Proteome of somatic cells pelleted from quarter milk of Norwegian Red dairy cows (rows 1–216 of 1515)

Somatic cells were pelleted from hind milk collected separately from each udder quarter of Norwegian Red cows. The citrate-washed pellets were lysed and analysed by label-free shotgun proteomics. Quarters had no dominant bacterial species or carried various mastitis-associated bacteria, and all these samples are pooled here. Milk somatic cells are mostly leukocytes (neutrophils, macrophages and lymphocytes), with some shed mammary epithelial cells; neutrophils rise sharply during intramammary infection.

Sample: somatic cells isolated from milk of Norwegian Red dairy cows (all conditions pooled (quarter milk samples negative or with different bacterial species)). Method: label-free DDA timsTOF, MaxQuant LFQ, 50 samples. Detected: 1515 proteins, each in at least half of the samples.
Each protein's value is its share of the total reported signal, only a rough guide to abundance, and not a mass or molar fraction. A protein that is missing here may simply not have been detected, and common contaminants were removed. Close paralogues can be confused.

* Butyrophilin subfamily 1 member A1 (BTN1A1)  37000 ppm
* Actin, cytoplasmic 2 (ACTG1)  34000 ppm
* Peptidoglycan recognition protein 1 (PGLYRP1)  26000 ppm, found in 49 of 50
* Perilipin (PLIN2)  25000 ppm
* Lipocalin/cytosolic fatty-acid binding domain-containing protein (LCN2)  18000 ppm
* Lactadherin (MFGE8)  18000 ppm
* Xanthine dehydrogenase/oxidase (XDH)  17000 ppm
* Histone H2B (HIST1H2BI)  14000 ppm
* Annexin (ANXA1)  12000 ppm
* Histone H4 (LOC113881709)  11000 ppm
* Lactotransferrin (A5HLY3)  11000 ppm
* Histone H1.2 (H1-2)  10000 ppm
* Fatty acid-binding protein, heart (FABP3)  9700 ppm
* Cathelicidin-7 (CATHL7)  9500 ppm, found in 42 of 50
* STOM protein (STOM)  9100 ppm
* Leukocyte elastase inhibitor (SERPINB1)  9000 ppm, found in 48 of 50
* Protein S100-A9 (S100A9)  8800 ppm
* Elastase, neutrophil expressed (ELANE)  7700 ppm
* Histone H2A type 2-C (H2AC20)  7400 ppm
* H1.5 linker histone, cluster member (H1-5)  7200 ppm, found in 49 of 50
* Azurocidin 1 (AZU1)  6800 ppm, found in 49 of 50
* Glyceraldehyde-3-phosphate dehydrogenase (GAPDH)  6800 ppm
* Ubiquitin-ribosomal protein eS31 fusion protein (RPS27A)  6600 ppm
* Broad substrate specificity ATP-binding cassette transporter ABCG2 (ABCG2)  6600 ppm
* Histone H3.2 (H3-7)  6500 ppm, found in 48 of 50
* Serpin domain-containing protein (LOC107131803)  6400 ppm
* peptidylprolyl isomerase (ARF3)  5900 ppm, found in 49 of 50
* Pyruvate kinase (PKM)  5800 ppm
* Proteinase 3 (PRTN3)  5600 ppm, found in 45 of 50
* Actin, alpha cardiac muscle 1 (ACTC1/ACTA2/ACTA1)  5200 ppm, found in 43 of 50
* Lipid droplet-regulating VLDL assembly factor AUP1 (AUP1)  5200 ppm, found in 44 of 50
* Cofilin-1 (CFL1)  5100 ppm
* Profilin-1 (PFN1)  5000 ppm
* Cathelicidin-4 (CATHL4)  5000 ppm, found in 43 of 50
* Immunoglobulin light chain, lambda gene cluster (IGL@)  4600 ppm
* Vimentin (VIM)  4300 ppm
* Macrophage-capping protein (CAPG)  4100 ppm
* Polymeric immunoglobulin receptor (PIGR)  4100 ppm
* Heat shock cognate 71 kDa protein (HSPA8)  4000 ppm
* Alpha-enolase (ENO1)  3900 ppm, found in 49 of 50
* Ig-like domain-containing protein (G5E513)  3900 ppm
* Cathelicidin-3 (CATHL3)  3900 ppm, found in 42 of 50
* ATP-dependent RNA helicase A (DHX9)  3800 ppm, found in 42 of 50
* Haptoglobin (HP)  3800 ppm
* Glycerol-3-phosphate acyltransferase 4 (GPAT4)  3700 ppm, found in 47 of 50
* Myeloperoxidase (MPO)  3700 ppm, found in 49 of 50
* Myosin-9 (MYH9)  3500 ppm
* Pyridoxal kinase (PDXK)  3400 ppm
* Lipoprotein lipase (LPL)  3400 ppm
* Platelet glycoprotein 4 (CD36)  3300 ppm
* Elongation factor 1-alpha 1 (EEF1A1)  3200 ppm
* Protein S100-A12 (S100A12)  3200 ppm, found in 47 of 50
* Fructose-bisphosphate aldolase (ALDOA)  3200 ppm
* L-serine ammonia-lyase (SDS)  3200 ppm, found in 49 of 50
* Transketolase (TKT)  3200 ppm
* Fatty acid synthase (FASN)  3100 ppm
* Cathelicidin-2 (CATHL2)  3000 ppm, found in 38 of 50
* Guanine nucleotide-binding protein G(i) subunit alpha-2 (GNAI2)  2900 ppm
* Sodium/nucleoside cotransporter (SLC28A3)  2800 ppm
* Protein S100-A8 (S100A8)  2700 ppm, found in 47 of 50
* CIDEA protein (CIDEA)  2700 ppm, found in 46 of 50
* Adenylyl cyclase-associated protein (CAP1)  2700 ppm, found in 49 of 50
* Histone H1.3 (H1-3)  2700 ppm, found in 44 of 50
* Ras-related protein Rab-18 (RAB18)  2700 ppm
* Peptidyl-prolyl cis-trans isomerase A (PPIA)  2600 ppm
* CD177 molecule (CD177)  2600 ppm, found in 44 of 50
* Peptidase S1 domain-containing protein (LOC505658)  2600 ppm, found in 46 of 50
* Sodium-dependent phosphate transport protein 2B (SLC34A2)  2500 ppm
* Major vault protein (MVP)  2500 ppm
* Ras-related protein Rab-6B (RAB6B)  2500 ppm
* Cathelicidin-5 (CATHL5)  2500 ppm, found in 43 of 50
* DnaJ homolog subfamily B member 9 (DNAJB9)  2400 ppm, found in 47 of 50
* Olfactomedin 4 (OLFM4)  2400 ppm
* Histatherin (HSTN)  2400 ppm, found in 41 of 50
* Rho GDP-dissociation inhibitor 2 (ARHGDIB)  2300 ppm, found in 43 of 50
* Ras-related C3 botulinum toxin substrate 2 (RAC2)  2200 ppm, found in 43 of 50
* Heat shock protein beta-1 (HSPB1)  2000 ppm
* Moesin (MSN)  1900 ppm
* Cysteine-rich secretory protein 2 (CRISP3)  1900 ppm, found in 49 of 50
* Lactoperoxidase (LPO)  1800 ppm, found in 47 of 50
* Gelsolin (GSN)  1800 ppm
* Heat shock protein HSP 90-alpha (HSP90AA1)  1700 ppm
* Sulfhydryl oxidase (QSOX1)  1700 ppm
* Ras-related protein Rab-1A (RAB1A)  1700 ppm
* Guanine nucleotide-binding protein G(I)/G(S)/G(T) subunit beta-1 (GNB1)  1700 ppm
* Solute carrier family 2, facilitated glucose transporter member 3 (SLC2A3)  1700 ppm, found in 44 of 50
* Tubulin beta-4B chain (TUBB4B/TUBB4A)  1700 ppm
* Histone H2B (H2BC11)  1700 ppm, found in 47 of 50
* High mobility group protein B2 (HMGB2)  1600 ppm, found in 49 of 50
* Vesicle amine transport 1 (VAT1)  1600 ppm
* Unconventional myosin-Id (MYO1D)  1600 ppm
* Coronin-1A (CORO1A)  1600 ppm, found in 47 of 50
* Aldehyde dehydrogenase, mitochondrial (ALDH2)  1600 ppm, found in 49 of 50
* Transforming protein RhoA (RHOA)  1500 ppm, found in 48 of 50
* Serum amyloid A protein (A0AAA9TJA0)  1500 ppm, found in 43 of 50
* Keratin, type I cytoskeletal 19 (KRT19)  1500 ppm
* Cytoplasmic aconitate hydratase (ACO1)  1500 ppm, found in 49 of 50
* Immunoglobulin J chain (IGJ)  1500 ppm, found in 35 of 50
* Actin, cytoplasmic 1 (ACTB)  1500 ppm, found in 33 of 50
* Long-chain-fatty-acid--CoA ligase (ACSL1)  1400 ppm
* Complement C3 (C3)  1400 ppm
* Rho GDP-dissociation inhibitor 1 (ARHGDIA)  1400 ppm
* 14-3-3 protein zeta/delta (YWHAZ)  1400 ppm
* Talin 1 (TLN1)  1400 ppm
* Phosphoglycerate kinase 1 (PGK1)  1300 ppm, found in 49 of 50
* Glucose-6-phosphate isomerase (GPI)  1300 ppm, found in 48 of 50
* Neutrophil cytosolic factor 4 (NCF4)  1300 ppm, found in 43 of 50
* Serpin B4-like (LOC113888750)  1300 ppm, found in 30 of 50
* Ig-like domain-containing protein (G5E5V1)  1300 ppm
* ATP synthase F(1) complex subunit alpha, mitochondrial (ATP5F1A)  1200 ppm
* Isocitrate dehydrogenase [NADP] cytoplasmic (IDH1)  1200 ppm
* Tubulin alpha-1D chain (TUBA1D)  1200 ppm
* Histone H4 (LOC132344729)  1200 ppm, found in 31 of 50
* Fibroblast growth factor-binding protein 1 (FGFBP1)  1200 ppm, found in 48 of 50
* Chloride intracellular channel protein 1 (CLIC1)  1200 ppm
* Filaggrin (A0A4W2ISN0)  1200 ppm, found in 46 of 50
* Triosephosphate isomerase (TPI1)  1200 ppm
* Jacalin-type lectin domain-containing protein (A0A4W2BP54)  1100 ppm
* 3beta-hydroxysteroid 3-dehydrogenase (HSD17B7)  1100 ppm, found in 45 of 50
* Alpha-actinin-1 (ACTN1)  1100 ppm
* Ras-related protein Rab-7a (RAB7A)  1100 ppm
* Malate dehydrogenase, cytoplasmic (MDH1)  1100 ppm, found in 49 of 50
* ATP synthase F(1) complex catalytic subunit beta, mitochondrial (ATP5F1B)  1100 ppm
* IQ motif containing GTPase activating protein 1 (ZNF774)  1100 ppm
* Calpain-1 catalytic subunit (CAPN1)  1100 ppm
* Myosin light polypeptide 6 (MYL6)  1100 ppm
* Keratin, type II cytoskeletal 7 (LOC113893166)  1100 ppm
* Ras-related protein Rab-11A (RAB11A)  1100 ppm
* Actin-related protein 2 (ACTR2)  1100 ppm, found in 48 of 50
* Glycogen phosphorylase, liver form (PYGL)  1000 ppm, found in 48 of 50
* L-lactate dehydrogenase B chain (LDHB)  1000 ppm, found in 48 of 50
* Calnexin (CANX)  1000 ppm, found in 48 of 50
* Tubulin beta-5 chain (TUBB5)  1000 ppm, found in 47 of 50
* 6-phosphogluconate dehydrogenase, decarboxylating (PGD)  990 ppm
* Protein-arginine deiminase (PADI4)  990 ppm, found in 45 of 50
* Ig-like domain-containing protein (G3MXB5)  980 ppm
* Histone H2A (H2AFX)  980 ppm, found in 44 of 50
* Integrin subunit alpha M (ITGAM)  980 ppm
* Small COPII coat GTPase SAR1A (SAR1A)  960 ppm, found in 47 of 50
* Phosphoglycerate mutase 1 (PGAM1)  960 ppm
* Endoplasmic reticulum chaperone BiP (HSPA5)  960 ppm
* Protein disulfide-isomerase (P4HB)  960 ppm, found in 49 of 50
* CD9 antigen (CD9)  940 ppm, found in 40 of 50
* Synaptosomal-associated protein (SNAP23)  940 ppm
* Glycoprotein 2 (GP2)  930 ppm, found in 38 of 50
* Integrin beta-2 (ITGB2)  920 ppm, found in 47 of 50
* Glycosylation-dependent cell adhesion molecule 1 (GLYCAM1)  920 ppm, found in 48 of 50
* Filamin A (FLNA)  910 ppm
* PP1201 protein (TMBIM1)  900 ppm, found in 46 of 50
* Annexin A3 (ANXA3)  880 ppm
* Glutathione hydrolase (GGT1)  880 ppm
* NCK associated protein 1 like (NCKAP1L)  870 ppm, found in 35 of 50
* F-actin-capping protein subunit alpha-1 (CAPZA1)  860 ppm
* Plectin (PLEC)  860 ppm
* Cell division control protein 42 homolog (CDC42)  860 ppm, found in 48 of 50
* Actin-related protein 2/3 complex subunit 4 (ARPC4)  850 ppm, found in 45 of 50
* Histone H1x (H1-10)  830 ppm, found in 47 of 50
* Mucin-1 (MUC1)  830 ppm, found in 46 of 50
* Actin-related protein 3 (ACTR3)  810 ppm, found in 49 of 50
* Annexin A2 (ANXA2)  810 ppm
* Cation-transporting ATPase (ATP13A4)  800 ppm, found in 49 of 50
* hexokinase (HK3)  800 ppm, found in 48 of 50
* Apolipoprotein E (APOE)  780 ppm
* Isoaspartyl peptidase/L-asparaginase (ASRGL1)  770 ppm, found in 47 of 50
* Heterogeneous nuclear ribonucleoproteins A2/B1 (HNRNPA2B1)  760 ppm, found in 49 of 50
* Ras homolog family member G (RHOG)  760 ppm, found in 49 of 50
* Ras-related protein Rap-1b (RAP1B)  750 ppm
* NADH-cytochrome b5 reductase 3 (CYB5R3)  750 ppm
* Solute carrier family 25 member 3 (SLC25A3)  740 ppm, found in 45 of 50
* Protein disulfide-isomerase A3 (PDIA3)  730 ppm
* Ras-related C3 botulinum toxin substrate 1 (RAC1)  720 ppm, found in 42 of 50
* Dehydrogenase/reductase (SDR family) member 1 (DHRS1)  710 ppm, found in 49 of 50
* Elongation factor 2 (EEF2)  710 ppm
* Clusterin (CLU)  710 ppm, found in 49 of 50
* Purine nucleoside phosphorylase (PNP)  710 ppm, found in 49 of 50
* Heat shock 70 kDa protein 1B (HSPA1B/HSPA1A)  710 ppm
* Fermitin family homolog 3 (FERMT3)  710 ppm, found in 48 of 50
* Lanosterol synthase (LSS)  690 ppm, found in 48 of 50
* LIM and SH3 domain protein 1 (LASP1)  680 ppm
* ADP-ribosylation factor 4 (ARF4)  680 ppm, found in 48 of 50
* Ras-related protein Rab-5C (RAB5C)  680 ppm
* Heat shock protein HSP 90-beta (HSP90AB1)  680 ppm
* Threonine--tRNA ligase 1, cytoplasmic (TARS1)  670 ppm, found in 49 of 50
* Beta-2-microglobulin (B2M)  670 ppm, found in 49 of 50
* F-actin-capping protein subunit beta (CAPZB)  670 ppm
* Ezrin (EZR)  670 ppm
* WD repeat-containing protein 1 (WDR1)  660 ppm
* UTP--glucose-1-phosphate uridylyltransferase (UGP2)  650 ppm
* Chitinase-3-like protein 1 (CHI3L1)  640 ppm, found in 47 of 50
* Coatomer subunit beta (COPB1)  640 ppm, found in 36 of 50
* Keratin, type II cytoskeletal 8 (KRT8)  640 ppm
* 2-iminobutanoate/2-iminopropanoate deaminase (RIDA)  640 ppm, found in 46 of 50
* Uridine phosphorylase (UPP1)  630 ppm, found in 39 of 50
* Ras-related protein Rab-2A (RAB2A)  630 ppm, found in 48 of 50
* Transaldolase (TALDO1)  630 ppm, found in 47 of 50
* Perilipin (M6PRBP1)  620 ppm
* ADP/ATP translocase 3 (SLC25A6)  620 ppm, found in 48 of 50
* Rab GDP dissociation inhibitor beta (GDI2)  620 ppm
* Spectrin alpha, non-erythrocytic 1 (SPTAN1)  610 ppm
* LMNB1 protein (LMNB1)  610 ppm, found in 48 of 50
* Annexin A11 (ANXA11)  610 ppm, found in 49 of 50
* Ras-related protein Rab-1B (RAB1B)  610 ppm
* Angiogenin-1 (ANG1)  600 ppm, found in 36 of 50
* Polyamine-transporting ATPase 13A3 (ATP13A3)  590 ppm, found in 38 of 50
* Drebrin like (A0A452DIT4)  590 ppm, found in 48 of 50
* Myosin regulatory light polypeptide 9 (MYL9/MYL12B)  590 ppm, found in 48 of 50
* Clathrin heavy chain 1 (CLTC)  580 ppm
* Transitional endoplasmic reticulum ATPase (VCP)  580 ppm
* Ras-related protein Rab-3 (RAB3D)  580 ppm, found in 48 of 50
* HHIP like 2 (HHIPL2)  580 ppm, found in 49 of 50
* Syntaxin-binding protein 2 (STXBP2)  570 ppm
* Serine/threonine-protein phosphatase 2A 65 kDa regulatory subunit A alpha isoform (PPP2R1A)  570 ppm, found in 47 of 50
* Sterol carrier protein 2 (SCP2)  570 ppm, found in 36 of 50
* Guanine nucleotide-binding protein G(i) subunit alpha-3 (GNAI3)  560 ppm, found in 42 of 50
* Elongation factor 1-gamma (EEF1G)  560 ppm
* GLI pathogenesis-related 2 (GLIPR2)  560 ppm

Neutrophil granule and antimicrobial proteins rank highly, including PGLYRP1, LCN2, cathelicidins, S100A9, elastase, azurocidin, proteinase 3 and myeloperoxidase, alongside abundant histones. Milk fat globule membrane proteins such as butyrophilin BTN1A1, xanthine dehydrogenase, lactadherin and perilipin 2 are also near the top, so the pellet carries fat globule and secreted milk material as well as intact cells. The balance between leukocyte and epithelial proteins will vary with each quarter's somatic cell count. The samples are repeated quarter samples from 24 cows, so they come from fewer individuals than samples.